# Structural maintenance of chromosomes protein (SMC3), Drosophila melanogaster [Q9VXE9]

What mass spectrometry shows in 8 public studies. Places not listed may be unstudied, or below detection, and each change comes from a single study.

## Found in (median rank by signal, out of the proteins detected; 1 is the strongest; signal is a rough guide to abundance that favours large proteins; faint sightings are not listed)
- head	rank 2700 of 5300 (3 studies, 2600 to 3800)
- prepupa	rank 4300 of 6900 (1 study)

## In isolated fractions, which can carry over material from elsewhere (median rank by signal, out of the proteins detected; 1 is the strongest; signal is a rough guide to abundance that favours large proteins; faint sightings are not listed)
- Kc167 cells, nucleus	rank 440 of 3600 (1 study)
- embryo, nuclear matrix	rank 300 of 1300 (1 study)
- embryo, nucleus	rank 820 of 3600 (1 study)

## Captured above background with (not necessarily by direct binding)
- nuclear extracts of Drosophila S2 cells; hangover-GFP anti-GFP IP vs untagged control anti-GFP IP: 3.4× (n=3)